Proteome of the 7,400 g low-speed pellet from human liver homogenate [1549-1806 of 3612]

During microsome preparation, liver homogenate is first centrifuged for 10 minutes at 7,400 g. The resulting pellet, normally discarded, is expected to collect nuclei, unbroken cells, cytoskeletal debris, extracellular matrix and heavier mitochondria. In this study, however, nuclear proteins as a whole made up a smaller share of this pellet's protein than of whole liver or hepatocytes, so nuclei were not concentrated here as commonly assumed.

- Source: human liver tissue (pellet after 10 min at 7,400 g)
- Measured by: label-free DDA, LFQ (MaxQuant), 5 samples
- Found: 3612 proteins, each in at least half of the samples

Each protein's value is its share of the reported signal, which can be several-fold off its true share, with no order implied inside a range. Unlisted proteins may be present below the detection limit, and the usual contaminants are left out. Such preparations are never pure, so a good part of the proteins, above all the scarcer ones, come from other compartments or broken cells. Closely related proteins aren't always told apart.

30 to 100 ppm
Mitochondrial potassium channel ATP-binding subunit (ABCB8): usual location: mitochondrion; ATP-binding cassette sub-family E member 1 (ABCE1): usual location: cytoplasm and mitochondrion; Acetyl-CoA carboxylase 1 (ACACA): usual location: cytoplasm and cytosol; Acyl-CoA dehydrogenase family member 10 (ACAD10); ACAT1; Apoptotic chromatin condensation inducer in the nucleus (ACIN1): usual location: nucleus and nucleoplasm; Acetyl-coenzyme A synthetase, cytoplasmic (ACSS2): usual location: cytoplasm and cytosol; Alpha-centractin (ACTR1A): usual location: cytoplasm and cytoskeleton; Alpha-adducin (ADD1): usual location: cytoplasm and cytoskeleton; 1-acyl-sn-glycerol-3-phosphate acyltransferase gamma (AGPAT3): usual location: endoplasmic reticulum and nucleus; Alpha-2-HS-glycoprotein (AHSG): usual location: secreted; A-kinase anchor protein 9 (AKAP9): usual location: Golgi and cytoplasm; Aldo-keto reductase family 1 member C2 (AKR1C2): usual location: cytoplasm and cytosol; CD166 antigen (ALCAM): usual location: cell membrane and cell projection; Fructose-bisphosphate aldolase C (ALDOC); Alpha-1,3/1,6-mannosyltransferase ALG2 (ALG2): usual location: endoplasmic reticulum; Protein AMBP (AMBP): usual location: secreted and endoplasmic reticulum; Rabankyrin-5 (ANKFY1): usual location: cytoplasm and endosome membrane; Annexin A11 (ANXA11): usual location: cytoplasm and melanosome; AP-2 complex subunit sigma (AP2S1): usual location: cell membrane and membrane.
Apolipoprotein L3 (APOL3): usual location: cytoplasm; Rho GDP-dissociation inhibitor 2 (ARHGDIB): usual location: cytoplasm and cytosol; ADP-ribosylation factor-like protein 8B (ARL8B): usual location: late endosome membrane and lysosome; Actin-related protein 2/3 complex subunit 5-like protein (ARPC5L): usual location: cytoplasm and cytoskeleton; Asialoglycoprotein receptor 2 (ASGR2): usual location: membrane; Outer mitochondrial transmembrane helix translocase (ATAD1): usual location: mitochondrion and peroxisome; V-type proton ATPase subunit B, brain isoform (ATP6V1B2): usual location: apical cell membrane and melanosome; ATP synthase mitochondrial F1 complex assembly factor 2 (ATPAF2): usual location: mitochondrion; Methylglutaconyl-CoA hydratase, mitochondrial (AUH): usual location: mitochondrion; Barrier-to-autointegration factor (BANF1): usual location: nucleus and chromosome; Bcl-2-associated transcription factor 1 (BCLAF1): usual location: cytoplasm and nucleus; Carotenoid-cleaving dioxygenase, mitochondrial (BCO2): usual location: mitochondrion; BH3-interacting domain death agonist (BID): usual location: cytoplasm and mitochondrion; Bcl-2-related ovarian killer protein (BOK): usual location: mitochondrion and endoplasmic reticulum; Complement C1q subcomponent subunit A (C1QA): usual location: secreted and cell surface; Complement C1q subcomponent subunit B (C1QB): usual location: secreted and cell surface; Complement C1q subcomponent subunit C (C1QC): usual location: secreted and cell surface; Complement C1r subcomponent (C1R): usual location: secreted and cell surface; Complement C4-A (C4A): usual location: secreted and synapse; Caprin-1 (CAPRIN1): usual location: cytoplasm and cytoplasmic ribonucleoprotein granule.
Probable cysteine--tRNA ligase, mitochondrial (CARS2): usual location: mitochondrion; Caveolae-associated protein 2 (CAVIN2): usual location: cytoplasm and cytosol; Cell cycle and apoptosis regulator protein 2 (CCAR2): usual location: nucleus and cytoplasm; Coiled-coil domain-containing protein 90B, mitochondrial (CCDC90B): usual location: mitochondrion; Platelet glycoprotein 4 (CD36): usual location: cell membrane and membrane raft; Serine/threonine-protein kinase MRCK beta (CDC42BPB): usual location: cytoplasm and cell membrane; Cell division cycle 5-like protein (CDC5L): usual location: nucleus and cytoplasm; Cadherin-2 (CDH2): usual location: cell membrane and sarcolemma; Centromere protein V (CENPV): usual location: chromosome and centromere; Chromodomain-helicase-DNA-binding protein 4 (CHD4): usual location: nucleus and cytoplasm; Charged multivesicular body protein 2a (CHMP2A): usual location: late endosome membrane and nucleus; Chloride intracellular channel protein 1 (CLIC1): usual location: nucleus and cytoplasm; Canopy FGF signaling regulator 2 (CNPY2); Cordon-bleu protein-like 1 (COBLL1); Collagen alpha-6(VI) chain (COL6A6): usual location: secreted and extracellular space; Catechol O-methyltransferase domain-containing protein 1 (COMTD1): usual location: membrane; Ubiquinone biosynthesis monooxygenase COQ6, mitochondrial (COQ6): usual location: mitochondrion and Golgi; Coactosin-like protein (COTL1): usual location: cytoplasm and cytoskeleton; Cleavage and polyadenylation specificity factor subunit 7 (CPSF7): usual location: nucleus and cytoplasm; Protein CREG1 (CREG1): usual location: secreted.
Peroxisomal carnitine O-octanoyltransferase (CROT): usual location: peroxisome; Lysosomal protective protein (CTSA): usual location: lysosome; Cullin-3 (CUL3): usual location: nucleus and Golgi; NADPH oxidase 2 (CYBB): usual location: cell membrane; Cytochrome P450 3A5 (CYP3A5): usual location: endoplasmic reticulum and microsome membrane; Cytochrome P450 4V2 (CYP4V2): usual location: endoplasmic reticulum; D-2-hydroxyglutarate dehydrogenase, mitochondrial (D2HGDH): usual location: mitochondrion; ATP-dependent RNA helicase DDX19B (DDX19B): usual location: cytoplasm and nucleus; Probable ATP-dependent RNA helicase DDX23 (DDX23): usual location: nucleus and chromosome; Probable ATP-dependent RNA helicase DDX46 (DDX46): usual location: nucleus and cajal body; Diacylglycerol O-acyltransferase 1 (DGAT1): usual location: endoplasmic reticulum; Short-chain dehydrogenase/reductase 3 (DHRS3): usual location: membrane; Dehydrogenase/reductase SDR family member 7B (DHRS7B): usual location: endoplasmic reticulum; Dystrophin (DMD): usual location: cell membrane and sarcolemma; DnaJ homolog subfamily B member 1 (DNAJB1): usual location: cytoplasm and nucleus; DnaJ homolog subfamily B member 9 (DNAJB9): usual location: endoplasmic reticulum; DnaJ homolog subfamily C member 25 (DNAJC25): usual location: membrane; Dermatopontin (DPT): usual location: secreted and extracellular space; Developmentally-regulated GTP-binding protein 1 (DRG1): usual location: nucleus and cytoplasm; Dynein light chain 1, cytoplasmic (DYNLL1): usual location: cytoplasm and cytoskeleton.
Etoposide-induced protein 2.4 homolog (EI24): usual location: nucleus and cytoplasm; Eukaryotic translation initiation factor 1A, X-chromosomal (EIF1AX): usual location: cytoplasm; Eukaryotic translation initiation factor 3 subunit B (EIF3B): usual location: cytoplasm and stress granule; Eukaryotic translation initiation factor 3 subunit F (EIF3F): usual location: cytoplasm; Eukaryotic initiation factor 4A-II (EIF4A2); Eukaryotic translation initiation factor 4B (EIF4B); Eukaryotic translation initiation factor 4H (EIF4H): usual location: cytoplasm and perinuclear region; Eukaryotic translation initiation factor 5B (EIF5B): usual location: cytoplasm; Eukaryotic translation initiation factor 6 (EIF6): usual location: cytoplasm and nucleus; Bifunctional glutamate/proline--tRNA ligase (EPRS1): usual location: cytoplasm and cytosol; ELKS/Rab6-interacting/CAST family member 1 (ERC1): usual location: cytoplasm and cytoskeleton; Espin (ESPN): usual location: cytoplasm and cytoskeleton; Coagulation factor VII (F7): usual location: secreted; Peptidyl-prolyl cis-trans isomerase FKBP11 (FKBP11): usual location: membrane; Fibronectin type-III domain-containing protein 3A (FNDC3A): usual location: Golgi; Far upstream element-binding protein 3 (FUBP3): usual location: nucleus; Frataxin, mitochondrial (FXN): usual location: mitochondrion and cytoplasm; Glucose-6-phosphatase catalytic subunit 1 (G6PC1): usual location: endoplasmic reticulum; Galactose-1-phosphate uridylyltransferase (GALT); Guanidinoacetate N-methyltransferase (GAMT).
Growth arrest-specific protein 2 (GAS2): usual location: cytoplasm and cytoskeleton; 2-amino-3-ketobutyrate coenzyme A ligase, mitochondrial (GCAT): usual location: mitochondrion and nucleus; Glutamate--cysteine ligase catalytic subunit (GCLC); GTPase IMAP family member 4 (GIMAP4): usual location: cytoplasm and cytosol; Golgi apparatus protein 1 (GLG1): usual location: Golgi and cytoplasm; Glutaredoxin-1 (GLRX): usual location: cytoplasm; Glutathione S-transferase theta-1 (GSTT1): usual location: cytoplasm; Histidine ammonia-lyase (HAL); Beta-hexosaminidase subunit alpha (HEXA): usual location: lysosome; HLA class I histocompatibility antigen, C alpha chain (HLA-C): usual location: cell membrane and endoplasmic reticulum; HLA class II histocompatibility antigen, DRB1 beta chain (HLA-DRB1): usual location: cell membrane and endoplasmic reticulum; Heme oxygenase 2 (HMOX2): usual location: microsome membrane and endoplasmic reticulum; Histamine N-methyltransferase (HNMT): usual location: cytoplasm; Heterogeneous nuclear ribonucleoprotein H3 (HNRNPH3): usual location: nucleus; Heterogeneous nuclear ribonucleoprotein U-like protein 1 (HNRNPUL1): usual location: nucleus; 15-hydroxyprostaglandin dehydrogenase [NAD(+)] (HPGD): usual location: cytoplasm; Heat shock 70 kDa protein 6 (HSPA6/HSPA7); E3 ubiquitin-protein ligase HUWE1 (HUWE1): usual location: cytoplasm and nucleus; Hydrocephalus-inducing protein homolog (HYDIN): usual location: cell projection and cilium; Interferon-induced transmembrane protein 3 (IFITM3): usual location: cell membrane and late endosome membrane.
Immunoglobulin heavy variable 3-13 (IGHV3-13): usual location: secreted and cell membrane; Immunoglobulin heavy variable 3-33 (IGHV3-33/IGHV3-66/IGHV3-53): usual location: secreted and cell membrane; Inosine-5'-monophosphate dehydrogenase 2 (IMPDH2): usual location: cytoplasm and nucleus; Inverted formin-2 (INF2): usual location: cytoplasm and perinuclear region; Integrin alpha-5 (ITGA5): usual location: cell membrane and cell junction; Protein ITPRID2 (ITPRID2): usual location: cytoplasm; Protein jagunal homolog 1 (JAGN1): usual location: endoplasmic reticulum; KN motif and ankyrin repeat domain-containing protein 2 (KANK2): usual location: cytoplasm and mitochondrion; Sickle tail protein homolog (KIAA1217): usual location: cytoplasm and cytoskeleton; Leucine--tRNA ligase, cytoplasmic (LARS1): usual location: cytoplasm; LIM and senescent cell antigen-like-containing domain protein 2 (LIMS2): usual location: nucleus and cell junction; Lysosomal acid lipase/cholesteryl ester hydrolase (LIPA): usual location: lysosome; Endoplasmic reticulum junction formation protein lunapark (LNPK): usual location: endoplasmic reticulum; Lon protease homolog 2, peroxisomal (LONP2): usual location: peroxisome; Alpha-2-macroglobulin receptor-associated protein (LRPAP1): usual location: rough endoplasmic reticulum lumen and endoplasmic reticulum; Leukotriene A-4 hydrolase (LTA4H): usual location: cytoplasm; Acyl-protein thioesterase 1 (LYPLA1): usual location: cytoplasm and cell membrane; Lysophospholipase-like protein 1 (LYPLAL1): usual location: cytoplasm and cytosol; Protein mago nashi homolog (MAGOH/MAGOHB): usual location: nucleus and cytoplasm; Alpha-mannosidase 2 (MAN2A1): usual location: Golgi.
Mitogen-activated protein kinase 1 (MAPK1): usual location: cytoplasm and cytoskeleton; NAD-dependent malic enzyme, mitochondrial (ME2): usual location: mitochondrion; Mitofusin-2 (MFN2): usual location: mitochondrion; MICOS complex subunit MIC10 (MICOS10): usual location: mitochondrion; Helicase MOV-10 (MOV10): usual location: cytoplasm and p-body; NADH-ubiquinone oxidoreductase chain 1 (MT-ND1): usual location: mitochondrion; NADH-ubiquinone oxidoreductase chain 4 (MT-ND4): usual location: mitochondrion; Serine/threonine-protein kinase mTOR (MTOR): usual location: lysosome and endoplasmic reticulum; NADH dehydrogenase [ubiquinone] 1 alpha subcomplex subunit 11 (NDUFA11): usual location: mitochondrion; NADH dehydrogenase [ubiquinone] 1 alpha subcomplex subunit 3 (NDUFA3): usual location: mitochondrion; Acyl carrier protein, mitochondrial (NDUFAB1): usual location: mitochondrion; NADH dehydrogenase [ubiquinone] 1 beta subcomplex subunit 3 (NDUFB3): usual location: mitochondrion; NADH dehydrogenase [ubiquinone] 1 beta subcomplex subunit 6 (NDUFB6): usual location: mitochondrion; NADH dehydrogenase [ubiquinone] 1 beta subcomplex subunit 7 (NDUFB7): usual location: mitochondrion; NADH dehydrogenase [ubiquinone] iron-sulfur protein 6, mitochondrial (NDUFS6): usual location: mitochondrion; Cysteine desulfurase (NFS1): usual location: mitochondrion and cytoplasm; Nidogen-1 (NID1): usual location: secreted and extracellular space; Neurolysin, mitochondrial (NLN): usual location: mitochondrion and cytoplasm; Nucleolar complex protein 3 homolog (NOC3L): usual location: nucleus and nucleolus; NPC intracellular cholesterol transporter 2 (NPC2): usual location: secreted and endoplasmic reticulum.
Nuclear protein localization protein 4 homolog (NPLOC4): usual location: cytoplasm and cytosol; NSFL1 cofactor p47 (NSFL1C): usual location: nucleus and Golgi; Nucleoside diphosphate-linked moiety X motif 6 (NUDT6): usual location: cytoplasm and nucleus; Nuclear pore complex protein Nup205 (NUP205): usual location: nucleus and nuclear pore complex; Nuclear pore complex protein Nup93 (NUP93): usual location: nucleus and nuclear pore complex; Oxysterol-binding protein 1 (OSBP): usual location: cytoplasm and cytosol; Polyadenylate-binding protein 4 (PABPC4): usual location: cytoplasm; Protein mono-ADP-ribosyltransferase PARP9 (PARP9): usual location: cytoplasm and cytosol; Phosphoenolpyruvate carboxykinase, cytosolic [GTP] (PCK1): usual location: cytoplasm and cytosol; 28 kDa heat- and acid-stable phosphoprotein (PDAP1); Pyridoxal kinase (PDXK): usual location: cytoplasm and cytosol; Xaa-Pro dipeptidase (PEPD); Peroxisomal membrane protein PEX14 (PEX14): usual location: peroxisome; Phosphoglucomutase-like protein 5 (PGM5): usual location: cell junction and adherens junction; Pleckstrin homology domain-containing family A member 6 (PLEKHA6); Perilipin-2 (PLIN2): usual location: membrane and lipid droplet; Protein PML (PML): usual location: nucleus and nucleoplasm; Phosphomevalonate kinase (PMVK): usual location: cytoplasm and cytosol; Inorganic pyrophosphatase (PPA1): usual location: cytoplasm; Palmitoyl-protein thioesterase 1 (PPT1): usual location: lysosome and secreted.
Lysosomal Pro-X carboxypeptidase (PRCP): usual location: lysosome; 5'-AMP-activated protein kinase subunit beta-2 (PRKAB2); cAMP-dependent protein kinase type I-alpha regulatory subunit (PRKAR1A): usual location: cell membrane; Proteasome subunit beta type-7 (PSMB7): usual location: cytoplasm and nucleus; 26S proteasome regulatory subunit 7 (PSMC2): usual location: cytoplasm; 26S proteasome non-ATPase regulatory subunit 11 (PSMD11): usual location: nucleus and cytoplasm; 26S proteasome non-ATPase regulatory subunit 4 (PSMD4); 26S proteasome non-ATPase regulatory subunit 6 (PSMD6); Prostaglandin E synthase 3 (PTGES3): usual location: cytoplasm; Prothymosin alpha (PTMA): usual location: nucleus; Peptidyl-tRNA hydrolase 2, mitochondrial (PTRH2): usual location: mitochondrion; Ras-related protein Rab-1A (RAB1A): usual location: Golgi and endoplasmic reticulum; Ras-related protein Rab-35 (RAB35): usual location: cell membrane and membrane; Ras-related protein Ral-A (RALA): usual location: cell membrane and cleavage furrow; Arginine--tRNA ligase, cytoplasmic (RARS1): usual location: cytoplasm and cytosol; RNA-binding protein 8A (RBM8A): usual location: nucleus and cytoplasm; Reticulophagy regulator 3 (RETREG3): usual location: endoplasmic reticulum; Regulator of microtubule dynamics protein 1 (RMDN1): usual location: cytoplasm and cytoskeleton; E3 ubiquitin-protein ligase RNF170 (RNF170): usual location: endoplasmic reticulum; Aminopeptidase B (RNPEP): usual location: secreted.
Replication protein A 70 kDa DNA-binding subunit (RPA1): usual location: nucleus and pml body; Ribosomal protein uL3-like (RPL3L); Deoxynucleoside triphosphate triphosphohydrolase SAMHD1 (SAMHD1): usual location: nucleus and chromosome; Histone deacetylase complex subunit SAP18 (SAP18): usual location: nucleus and cytoplasm; SAP domain-containing ribonucleoprotein (SARNP): usual location: nucleus; Protein scribble homolog (SCRIB): usual location: cell membrane and cell junction; Signal peptidase complex catalytic subunit SEC11C (SEC11C): usual location: endoplasmic reticulum; Protein transport protein Sec24B (SEC24B): usual location: cytoplasmic vesicle and copii-coated vesicle membrane; Protein sel-1 homolog 1 (SEL1L): usual location: endoplasmic reticulum; Pigment epithelium-derived factor (SERPINF1): usual location: secreted and melanosome; Splicing factor 3A subunit 3 (SF3A3): usual location: nucleus; Sphingosine-1-phosphate lyase 1 (SGPL1): usual location: endoplasmic reticulum; NAD-dependent protein deacylase sirtuin-5, mitochondrial (SIRT5): usual location: mitochondrion and cytoplasm; Na(+)/citrate cotransporter (SLC13A5): usual location: cell membrane; Peroxisomal membrane protein PMP34 (SLC25A17): usual location: cytoplasm and peroxisome; Sulfate anion transporter 1 (SLC26A1): usual location: cell membrane and basolateral cell membrane; Sodium-coupled neutral amino acid transporter 4 (SLC38A4): usual location: cell membrane and cell projection; Zinc transporter SLC39A7 (SLC39A7): usual location: endoplasmic reticulum and Golgi; SWI/SNF complex subunit SMARCC2 (SMARCC2): usual location: nucleus; U1 small nuclear ribonucleoprotein A (SNRPA): usual location: nucleus.
NHP2-like protein 1 (SNU13): usual location: nucleus and nucleolus; Sorting nexin-1 (SNX1): usual location: endosome membrane and Golgi; Serine palmitoyltransferase 3 (SPTLC3): usual location: endoplasmic reticulum; Signal recognition particle subunit SRP54 (SRP54): usual location: nucleus and cytoplasm; Signal recognition particle 9 kDa protein (SRP9): usual location: cytoplasm; Serine/arginine-rich splicing factor 3 (SRSF3): usual location: nucleus and cytoplasm; FACT complex subunit SSRP1 (SSRP1): usual location: nucleus and nucleolus; Stabilin-1 (STAB1): usual location: membrane; START domain-containing protein 10 (STARD10): usual location: cell projection and cilium; Inactive C-alpha-formylglycine-generating enzyme 2 (SUMF2): usual location: endoplasmic reticulum; FACT complex subunit SPT16 (SUPT16H): usual location: nucleus and chromosome; Surfeit locus protein 1 (SURF1): usual location: mitochondrion; E3 ubiquitin-protein ligase synoviolin (SYVN1): usual location: endoplasmic reticulum; FAST kinase domain-containing protein 4 (TBRG4): usual location: mitochondrion; Thromboxane-A synthase (TBXAS1): usual location: endoplasmic reticulum; Mitochondrial import inner membrane translocase subunit TIM50 (TIMM50): usual location: mitochondrion and nucleus; Mitochondrial import inner membrane translocase subunit Tim8 B (TIMM8B): usual location: mitochondrion; Transmembrane 9 superfamily member 3 (TM9SF3): usual location: membrane; Bax inhibitor 1 (TMBIM6): usual location: endoplasmic reticulum; Thioredoxin-related transmembrane protein 1 (TMX1): usual location: endoplasmic reticulum and mitochondrion.
Mitochondrial import receptor subunit TOM22 homolog (TOMM22): usual location: mitochondrion; Mitochondrial import receptor subunit TOM40 homolog (TOMM40): usual location: mitochondrion; Tropomyosin beta chain (TPM2): usual location: cytoplasm and cytoskeleton; Tripeptidyl-peptidase 2 (TPP2): usual location: cytoplasm and nucleus; Elongation factor Ts, mitochondrial (TSFM): usual location: mitochondrion; Transthyretin (TTR): usual location: secreted and cytoplasm; Tubulin beta-2A chain (TUBB2A/TUBB2B): usual location: cytoplasm and cytoskeleton; Thioredoxin, mitochondrial (TXN2): usual location: mitochondrion; U2 snRNP-associated SURP motif-containing protein (U2SURP): usual location: nucleus; Ubiquitin-conjugating enzyme E2 D3 (UBE2D3/UBE2D2): usual location: cell membrane and endosome membrane; SUMO-conjugating enzyme UBC9 (UBE2I): usual location: nucleus and cytoplasm; Ubiquilin-1 (UBQLN1): usual location: cytoplasm and nucleus; Ufm1-specific protease 2 (UFSP2): usual location: endoplasmic reticulum and cytoplasm; Regulator of nonsense transcripts 1 (UPF1): usual location: cytoplasm and p-body; Vasodilator-stimulated phosphoprotein (VASP): usual location: cytoplasm and cytoskeleton; Deubiquitinating protein VCPIP1 (VCPIP1): usual location: nucleus and cytoplasm; Vitamin K epoxide reductase complex subunit 1-like protein 1 (VKORC1L1): usual location: endoplasmic reticulum; Vacuolar protein sorting-associated protein 26A (VPS26A): usual location: cytoplasm and endosome membrane.